**Caenorhabditis elegans ZK669.3, GILT-like protein ZK669.3**

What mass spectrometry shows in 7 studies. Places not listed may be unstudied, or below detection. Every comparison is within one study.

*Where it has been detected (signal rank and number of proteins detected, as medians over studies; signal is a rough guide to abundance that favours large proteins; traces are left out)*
- whole organism: rank 2100 of 3200 (2 studies, 1200 to 3000)
- whole body: rank 3400 of 5700 (2 studies, 3400 to 3500)
- whole animal: rank 4100 of 6000 (1 study)

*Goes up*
- adult day 12 vs adult day 2, both control RNAi — whole adult Caenorhabditis elegans worms fed E. coli HT115 — 3.5-fold (n=5)

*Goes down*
- day 5 vs day 1 of adulthood, wild type — whole adult C. elegans worms — 1.6-fold (n=4)